krt19, keratin 19, Xenopus tropicalis

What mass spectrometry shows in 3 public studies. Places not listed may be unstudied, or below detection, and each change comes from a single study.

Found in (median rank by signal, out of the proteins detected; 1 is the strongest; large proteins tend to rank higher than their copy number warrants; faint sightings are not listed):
stratum corneum [no. 58 of 290 (1 study)]
back skin [no. 700 of 2100 (1 study)]
embryo [no. 720 of 1900 (1 study)]

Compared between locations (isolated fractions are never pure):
clawless outer toe tips vs back skin [Xenopus tropicalis]: 10-fold lower (n=3)
clawed inner toe tips vs back skin [Xenopus tropicalis]: quantified only in back skin (n=3)